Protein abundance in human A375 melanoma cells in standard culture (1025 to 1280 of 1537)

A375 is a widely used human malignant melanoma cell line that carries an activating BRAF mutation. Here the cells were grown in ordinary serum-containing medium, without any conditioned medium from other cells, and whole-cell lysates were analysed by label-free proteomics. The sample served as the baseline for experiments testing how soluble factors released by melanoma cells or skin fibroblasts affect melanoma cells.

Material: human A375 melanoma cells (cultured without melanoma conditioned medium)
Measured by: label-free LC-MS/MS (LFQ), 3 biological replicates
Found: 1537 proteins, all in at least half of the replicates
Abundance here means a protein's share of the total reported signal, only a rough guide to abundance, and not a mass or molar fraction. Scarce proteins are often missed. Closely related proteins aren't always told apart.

ABRACL Costars family protein ABRACL [Q9P1F3]	66 ppm
GPS1 COP9 signalosome complex subunit 1 [Q13098]	66 ppm
PRKCD Protein kinase C delta type [Q05655]	66 ppm
EIF4E Eukaryotic translation initiation factor 4E [P06730]	65 ppm
IPO4 Importin-4 [Q8TEX9]	65 ppm
DYNLRB1/DYNLRB2 Dynein light chain roadblock-type 1 [Q9NP97]	65 ppm
SOD3 Extracellular superoxide dismutase [Cu-Zn] [P08294]	65 ppm
ATXN10 Ataxin-10 [Q9UBB4]	65 ppm
CNN2 Calponin-2 [Q99439]	64 ppm
SOX5 Transcription factor SOX-5 [P35711]	63 ppm
NIT1 Deaminated glutathione amidase [Q86X76]	63 ppm
UBXN7 UBX domain-containing protein 7 [O94888]	63 ppm
RPN1 Dolichyl-diphosphooligosaccharide--protein glycosyltransferase subunit 1 [P04843]	62 ppm
SNRPA1 U2 small nuclear ribonucleoprotein A' [P09661]	62 ppm
VAMP3 Vesicle-associated membrane protein 3 [Q15836]	62 ppm
SURF4 Surfeit locus protein 4 [O15260]	62 ppm
ADD1 Alpha-adducin [P35611]	62 ppm
MYO1E Unconventional myosin-Ie [Q12965]	62 ppm
IRF2BPL Probable E3 ubiquitin-protein ligase IRF2BPL [Q9H1B7]	62 ppm
FTO Alpha-ketoglutarate-dependent dioxygenase FTO [Q9C0B1]	62 ppm
PRPF8 Pre-mRNA-processing-splicing factor 8 [Q6P2Q9]	61 ppm
SNX2 Sorting nexin-2 [O60749]	61 ppm
TIAL1 Nucleolysin TIAR [Q01085]	61 ppm
CAPN1 Calpain-1 catalytic subunit [P07384]	61 ppm
APIP Methylthioribulose-1-phosphate dehydratase [Q96GX9]	61 ppm
YTHDF3 YTH domain-containing family protein 3 [Q7Z739]	61 ppm
TRMT112 Multifunctional methyltransferase subunit TRM112-like protein [Q9UI30]	61 ppm
SRP54 Signal recognition particle subunit SRP54 [P61011]	60 ppm
HTRA1 Serine protease HTRA1 [Q92743]	60 ppm
CTSB Cathepsin B [P07858]	60 ppm
SPAG9 C-Jun-amino-terminal kinase-interacting protein 4 [O60271]	60 ppm
DDAH1 N(G),N(G)-dimethylarginine dimethylaminohydrolase 1 [O94760]	60 ppm, detected in 2 of 3
GTF2I General transcription factor II-I [P78347]	60 ppm
DNAJB1 DnaJ homolog subfamily B member 1 [P25685]	60 ppm
SEC23IP SEC23-interacting protein [Q9Y6Y8]	60 ppm
ERGIC1 Endoplasmic reticulum-Golgi intermediate compartment protein 1 [Q969X5]	59 ppm
DNAJC3 DnaJ homolog subfamily C member 3 [Q13217]	59 ppm
FXR2 RNA-binding protein FXR2 [P51116]	59 ppm
PQBP1 Polyglutamine-binding protein 1 [O60828]	58 ppm
TBCE Tubulin-specific chaperone E [Q15813]	58 ppm
LYPLA1 Acyl-protein thioesterase 1 [O75608]	58 ppm
LACTB2 Endoribonuclease LACTB2 [Q53H82]	58 ppm
MAP2K3 Dual specificity mitogen-activated protein kinase kinase 3 [P46734]	57 ppm, detected in 2 of 3
MAP2K2 Dual specificity mitogen-activated protein kinase kinase 2 [P36507]	57 ppm
HK1 Hexokinase-1 [P19367]	56 ppm
DDI2 Protein DDI1 homolog 2 [Q5TDH0]	56 ppm
YKT6 Synaptobrevin homolog YKT6 [O15498]	56 ppm
PPP3CA/PPP3CB Protein phosphatase 3 catalytic subunit alpha [Q08209]	56 ppm
PSMD8 26S proteasome non-ATPase regulatory subunit 8 [P48556]	56 ppm
GSTK1 Glutathione S-transferase kappa 1 [Q9Y2Q3]	56 ppm
SMC2 Structural maintenance of chromosomes protein 2 [O95347]	55 ppm
PDXK Pyridoxal kinase [O00764]	55 ppm
G3BP2 Ras GTPase-activating protein-binding protein 2 [Q9UN86]	55 ppm
MIX23 Protein MIX23 [Q4VC31]	55 ppm
SEC24D Protein transport protein Sec24D [O94855]	55 ppm, detected in 2 of 3
DCD Dermcidin [P81605]	55 ppm, detected in 2 of 3
ZNRD2 Protein ZNRD2 [O60232]	55 ppm
EDC4 Enhancer of mRNA-decapping protein 4 [Q6P2E9]	54 ppm
HNRNPR Heterogeneous nuclear ribonucleoprotein R [O43390]	54 ppm
EEF1A2 Elongation factor 1-alpha 2 [Q05639]	54 ppm
ZC3H15 Zinc finger CCCH domain-containing protein 15 [Q8WU90]	54 ppm
CTBP2 C-terminal-binding protein 2 [P56545]	54 ppm
ATP6V1E1 V-type proton ATPase subunit E 1 [P36543]	53 ppm
LUC7L3 Luc7-like protein 3 [O95232]	53 ppm
TUBB2A Tubulin beta-2A chain [Q13885]	53 ppm
BAG3 BAG family molecular chaperone regulator 3 [O95817]	53 ppm
PIN1 Peptidyl-prolyl cis-trans isomerase NIMA-interacting 1 [Q13526]	53 ppm
HMGB3 High mobility group protein B3 [O15347]	53 ppm
KPNA6/KPNA5 Importin subunit alpha-7 [O60684]	52 ppm, detected in 2 of 3
LMAN2 Vesicular integral-membrane protein VIP36 [Q12907]	52 ppm, detected in 2 of 3
RER1 Protein RER1 [O15258]	52 ppm
CHMP1A Charged multivesicular body protein 1a [Q9HD42]	52 ppm, detected in 2 of 3
ROCK2 Rho-associated protein kinase 2 [O75116]	51 ppm
FKBP9 Peptidyl-prolyl cis-trans isomerase FKBP9 [O95302]	51 ppm
RRP12 RRP12-like protein [Q5JTH9]	51 ppm
MSH6 DNA mismatch repair protein Msh6 [P52701]	50 ppm
NAGK N-acetyl-D-glucosamine kinase [Q9UJ70]	50 ppm
FHOD1 FH1/FH2 domain-containing protein 1 [Q9Y613]	50 ppm
CHMP2A Charged multivesicular body protein 2a [O43633]	50 ppm
ATL3 Atlastin-3 [Q6DD88]	50 ppm
DCTD Deoxycytidylate deaminase [P32321]	50 ppm
SRSF2 Serine/arginine-rich splicing factor 2 [Q01130]	49 ppm
CIRBP Cold-inducible RNA-binding protein [Q14011]	49 ppm
PPIH Peptidyl-prolyl cis-trans isomerase H [O43447]	49 ppm, detected in 2 of 3
VTA1 Vacuolar protein sorting-associated protein VTA1 homolog [Q9NP79]	49 ppm
ARPC1A Actin-related protein 2/3 complex subunit 1A [Q92747]	49 ppm
LIMS1 LIM and senescent cell antigen-like-containing domain protein 1 [P48059]	49 ppm
DRG1 Developmentally-regulated GTP-binding protein 1 [Q9Y295]	48 ppm
VBP1 Prefoldin subunit 3 [P61758]	48 ppm
EIF2AK2 Interferon-induced, double-stranded RNA-activated protein kinase [P19525]	48 ppm
CSNK2B Casein kinase II subunit beta [P67870]	48 ppm
ACSS2 Acetyl-coenzyme A synthetase, cytoplasmic [Q9NR19]	48 ppm
GNPNAT1 Glucosamine 6-phosphate N-acetyltransferase [Q96EK6]	48 ppm
SEC22B Vesicle-trafficking protein SEC22b [O75396]	48 ppm, detected in 2 of 3
FAM114A1 Protein NOXP20 [Q8IWE2]	48 ppm
PYM1 Partner of Y14 and mago [Q9BRP8]	48 ppm
ATP6V1G1 V-type proton ATPase subunit G 1 [O75348]	47 ppm
HGS Hepatocyte growth factor-regulated tyrosine kinase substrate [O14964]	47 ppm
RSU1 Ras suppressor protein 1 [Q15404]	47 ppm
XPO7 Exportin-7 [Q9UIA9]	47 ppm
MOB1A/MOB1B MOB kinase activator 1A [Q9H8S9]	47 ppm
CSPG4 Chondroitin sulfate proteoglycan 4 [Q6UVK1]	47 ppm
MBNL1/MBNL2 Muscleblind-like protein 1 [Q9NR56]	47 ppm, detected in 2 of 3
RAB10 Ras-related protein Rab-10 [P61026]	47 ppm
TIGAR Fructose-2,6-bisphosphatase TIGAR [Q9NQ88]	46 ppm
TUBB6 Tubulin beta-6 chain [Q9BUF5]	46 ppm
SH3BP5L SH3 domain-binding protein 5-like [Q7L8J4]	46 ppm
TPP2 Tripeptidyl-peptidase 2 [P29144]	46 ppm
M6PR Cation-dependent mannose-6-phosphate receptor [P20645]	45 ppm
CUL3 Cullin-3 [Q13618]	45 ppm
BROX BRO1 domain-containing protein BROX [Q5VW32]	45 ppm
USP8 Ubiquitin carboxyl-terminal hydrolase 8 [P40818]	45 ppm
NUCB1 Nucleobindin-1 [Q02818]	45 ppm
FAH Fumarylacetoacetase [P16930]	45 ppm
HSPA14 Heat shock 70 kDa protein 14 [Q0VDF9]	44 ppm
THYN1 Thymocyte nuclear protein 1 [Q9P016]	44 ppm
CFL2 Cofilin-2 [Q9Y281]	44 ppm
PSMB8 Proteasome subunit beta type-8 [P28062]	44 ppm
BID BH3-interacting domain death agonist [P55957]	44 ppm
TRMT1 tRNA (guanine(26)-N(2))-dimethyltransferase [Q9NXH9]	43 ppm
HAPLN1 Hyaluronan and proteoglycan link protein 1 [P10915]	43 ppm
HK2 Hexokinase-2 [P52789]	43 ppm
CEP170 Centrosomal protein of 170 kDa [Q5SW79]	43 ppm
SMN1 Survival motor neuron protein [Q16637]	43 ppm
RABGGTB Geranylgeranyl transferase type-2 subunit beta [P53611]	43 ppm
RTCA RNA 3'-terminal phosphate cyclase [O00442]	42 ppm
NUDT2 Bis(5'-nucleosyl)-tetraphosphatase [asymmetrical] [P50583]	42 ppm
CZIB CXXC motif containing zinc binding protein [Q9NWV4]	42 ppm
TXNL1 Thioredoxin-like protein 1 [O43396]	42 ppm
EFTUD2 116 kDa U5 small nuclear ribonucleoprotein component [Q15029]	42 ppm
PLPBP Pyridoxal phosphate homeostasis protein [O94903]	42 ppm
LZTFL1 Leucine zipper transcription factor-like protein 1 [Q9NQ48]	42 ppm
TMEM263 Transmembrane protein 263 [Q8WUH6]	42 ppm
NCAPH Condensin complex subunit 2 [Q15003]	42 ppm
ARHGEF7 Rho guanine nucleotide exchange factor 7 [Q14155]	41 ppm
C11orf54 Ester hydrolase C11orf54 [Q9H0W9]	41 ppm
CAB39 Calcium-binding protein 39 [Q9Y376]	41 ppm
FIS1 Mitochondrial fission 1 protein [Q9Y3D6]	41 ppm
DNAJC2 DnaJ homolog subfamily C member 2 [Q99543]	41 ppm
ATG3 Ubiquitin-like-conjugating enzyme ATG3 [Q9NT62]	41 ppm
GLG1 Golgi apparatus protein 1 [Q92896]	41 ppm
THUMPD1 THUMP domain-containing protein 1 [Q9NXG2]	41 ppm
COLGALT1 Procollagen galactosyltransferase 1 [Q8NBJ5]	41 ppm
PDXP Chronophin [Q96GD0]	40 ppm
CSNK2A2 Casein kinase II subunit alpha' [P19784]	40 ppm
CDC5L Cell division cycle 5-like protein [Q99459]	40 ppm
FOXK1 Forkhead box protein K1 [P85037]	40 ppm
FERMT2 Fermitin family homolog 2 [Q96AC1]	40 ppm
SRGAP2/SRGAP2B/SRGAP2C SLIT-ROBO Rho GTPase-activating protein 2 [O75044]	40 ppm
CLUH Clustered mitochondria protein homolog [O75153]	40 ppm
PPP1CA Serine/threonine-protein phosphatase PP1-alpha catalytic subunit [P62136]	40 ppm
P4HA2 Prolyl 4-hydroxylase subunit alpha-2 [O15460]	40 ppm
FAF1 FAS-associated factor 1 [Q9UNN5]	39 ppm
DYNC1LI2 Cytoplasmic dynein 1 light intermediate chain 2 [O43237]	39 ppm, detected in 2 of 3
COL6A1 Collagen alpha-1(VI) chain [P12109]	39 ppm
IST1 IST1 homolog [P53990]	39 ppm
GNL3 Guanine nucleotide-binding protein-like 3 [Q9BVP2]	39 ppm
STK10 Serine/threonine-protein kinase 10 [O94804]	39 ppm
RRM1 Ribonucleoside-diphosphate reductase large subunit [P23921]	39 ppm
PSMG1 Proteasome assembly chaperone 1 [O95456]	39 ppm
BANF1 Barrier-to-autointegration factor [O75531]	39 ppm
HAT1 Histone acetyltransferase type B catalytic subunit [O14929]	39 ppm
LOXL4 Lysyl oxidase homolog 4 [Q96JB6]	38 ppm
MYO1C Unconventional myosin-Ic [O00159]	38 ppm
KPNA4 Importin subunit alpha-3 [O00629]	38 ppm
ABRAXAS2 BRISC complex subunit Abraxas 2 [Q15018]	38 ppm
GNB1/GNB2/GNB4 Guanine nucleotide-binding protein G(I)/G(S)/G(T) subunit beta-1 [P62873]	38 ppm
LANCL1 Glutathione S-transferase LANCL1 [O43813]	38 ppm
UBQLN2 Ubiquilin-2 [Q9UHD9]	38 ppm
BZW1 eIF5-mimic protein 2 [Q7L1Q6]	38 ppm, detected in 2 of 3
NT5C 5'(3')-deoxyribonucleotidase, cytosolic type [Q8TCD5]	38 ppm
SEMA3B Semaphorin-3B [Q13214]	38 ppm
ATP2A2 Sarcoplasmic/endoplasmic reticulum calcium ATPase 2 [P16615]	38 ppm
ENOPH1 Enolase-phosphatase E1 [Q9UHY7]	37 ppm
GEMIN5 Gem-associated protein 5 [Q8TEQ6]	37 ppm
RCC1 Regulator of chromosome condensation [P18754]	37 ppm
NUBP1 Cytosolic Fe-S cluster assembly factor NUBP1 [P53384]	37 ppm
PPP1R7 Protein phosphatase 1 regulatory subunit 7 [Q15435]	37 ppm
ADPRS ADP-ribosylhydrolase ARH3 [Q9NX46]	37 ppm
GRWD1 Glutamate-rich WD repeat-containing protein 1 [Q9BQ67]	37 ppm
AMOTL1 Angiomotin-like protein 1 [Q8IY63]	37 ppm
RFC3 Replication factor C subunit 3 [P40938]	37 ppm
EFL1 Elongation factor-like GTPase 1 [Q7Z2Z2]	37 ppm
AP2M1 AP-2 complex subunit mu [Q96CW1]	37 ppm, detected in 2 of 3
NFKB1 Nuclear factor NF-kappa-B p105 subunit [P19838]	37 ppm
C11orf68 UPF0696 protein C11orf68 [Q9H3H3]	37 ppm
GCLM Glutamate--cysteine ligase regulatory subunit [P48507]	37 ppm
SEC24A Protein transport protein Sec24A [O95486]	36 ppm
ILKAP Integrin-linked kinase-associated serine/threonine phosphatase 2C [Q9H0C8]	36 ppm
PRKAA1 5'-AMP-activated protein kinase catalytic subunit alpha-1 [Q13131]	36 ppm
GOLGA3 Golgin subfamily A member 3 [Q08378]	36 ppm
TP53I3 Quinone oxidoreductase PIG3 [Q53FA7]	36 ppm
XPO5 Exportin-5 [Q9HAV4]	36 ppm
QRICH1 Transcriptional regulator QRICH1 [Q2TAL8]	36 ppm
PPM1F Protein phosphatase 1F [P49593]	35 ppm, detected in 2 of 3
CORO7 Coronin-7 [P57737]	35 ppm
CEMIP Cell migration-inducing and hyaluronan-binding protein [Q8WUJ3]	35 ppm
PHPT1 14 kDa phosphohistidine phosphatase [Q9NRX4]	35 ppm
PRPS2 Ribose-phosphate pyrophosphokinase 2 [P11908]	35 ppm, detected in 2 of 3
STAM Signal transducing adapter molecule 1 [Q92783]	35 ppm
DERA Deoxyribose-phosphate aldolase [Q9Y315]	34 ppm
DNAJC9 DnaJ homolog subfamily C member 9 [Q8WXX5]	34 ppm
PPP1R14B/LIMK2 Protein phosphatase 1 regulatory subunit 14B [Q96C90]	34 ppm
PEF1 Peflin [Q9UBV8]	34 ppm
DTD1 D-aminoacyl-tRNA deacylase 1 [Q8TEA8]	34 ppm
CSRP2 Cysteine and glycine-rich protein 2 [Q16527]	34 ppm
CTNND1 Catenin delta-1 [O60716]	34 ppm
NELFB Negative elongation factor B [Q8WX92]	34 ppm
VPS37B Vacuolar protein sorting-associated protein 37B [Q9H9H4]	34 ppm
NUCB2 Nucleobindin-2 [P80303]	34 ppm
FAM98B Protein FAM98B [Q52LJ0]	33 ppm
SF3A3 Splicing factor 3A subunit 3 [Q12874]	33 ppm
EPN1 Epsin-1 [Q9Y6I3]	33 ppm
LIMA1 LIM domain and actin-binding protein 1 [Q9UHB6]	33 ppm
METAP2 Methionine aminopeptidase 2 [P50579]	33 ppm
ESYT1 Extended synaptotagmin-1 [Q9BSJ8]	33 ppm
SWAP70 Switch-associated protein 70 [Q9UH65]	33 ppm, detected in 2 of 3
ZNF622 Cytoplasmic 60S subunit biogenesis factor ZNF622 [Q969S3]	33 ppm
EIF2B2 Translation initiation factor eIF2B subunit beta [P49770]	33 ppm
ARHGEF2 Rho guanine nucleotide exchange factor 2 [Q92974]	33 ppm
CHMP5 Charged multivesicular body protein 5 [Q9NZZ3]	33 ppm
BLVRB Flavin reductase (NADPH) [P30043]	33 ppm
PICALM Phosphatidylinositol-binding clathrin assembly protein [Q13492]	32 ppm
MMS19 MMS19 nucleotide excision repair protein homolog [Q96T76]	32 ppm
RFC4 Replication factor C subunit 4 [P35249]	32 ppm
NEK7 Serine/threonine-protein kinase Nek7 [Q8TDX7]	32 ppm
PNPO Pyridoxine-5'-phosphate oxidase [Q9NVS9]	32 ppm
CDK5 Cyclin-dependent kinase 5 [Q00535]	32 ppm
UFD1 Ubiquitin recognition factor in ER-associated degradation protein 1 [Q92890]	32 ppm
GAPVD1 GTPase-activating protein and VPS9 domain-containing protein 1 [Q14C86]	32 ppm
ARFIP1 Arfaptin-1 [P53367]	31 ppm
CUL4A Cullin-4A [Q13619]	31 ppm
PDS5A Sister chromatid cohesion protein PDS5 homolog A [Q29RF7]	31 ppm
GIT1/GIT2 ARF GTPase-activating protein GIT1 [Q9Y2X7]	31 ppm, detected in 2 of 3
USP9X Ubiquitin carboxyl-terminal hydrolase 9X [Q93008]	31 ppm
TNKS1BP1 182 kDa tankyrase-1-binding protein [Q9C0C2]	31 ppm
MPI Mannose-6-phosphate isomerase [P34949]	31 ppm
CPPED1 Serine/threonine-protein phosphatase CPPED1 [Q9BRF8]	30 ppm
TYMS Thymidylate synthase [P04818]	30 ppm
DIABLO Diablo IAP-binding mitochondrial protein [Q9NR28]	30 ppm
FLII Protein flightless-1 homolog [Q13045]	30 ppm
TNPO3 Transportin-3 [Q9Y5L0]	30 ppm
CUL2 Cullin-2 [Q13617]	30 ppm
H6PD GDH/6PGL endoplasmic bifunctional protein [O95479]	30 ppm, detected in 2 of 3
DCP1A mRNA-decapping enzyme 1A [Q9NPI6]	30 ppm
RFC2 Replication factor C subunit 2 [P35250]	30 ppm
WDR82 WD repeat-containing protein 82 [Q6UXN9]	30 ppm
AKT3 RAC-gamma serine/threonine-protein kinase [Q9Y243]	30 ppm
GTSF1 Gametocyte-specific factor 1 [Q8WW33]	30 ppm
NTMT1 N-terminal Xaa-Pro-Lys N-methyltransferase 1 [Q9BV86]	30 ppm
SERPINA3 Alpha-1-antichymotrypsin [P01011]	30 ppm, detected in 2 of 3
PRRC2C Protein PRRC2C [Q9Y520]	30 ppm, detected in 2 of 3
METAP1 Methionine aminopeptidase 1 [P53582]	30 ppm
TIMM13 Mitochondrial import inner membrane translocase subunit Tim13 [Q9Y5L4]	29 ppm, detected in 2 of 3
ITGB1 Integrin beta-1 [P05556]	29 ppm
CCS Copper chaperone for superoxide dismutase [O14618]	29 ppm, detected in 2 of 3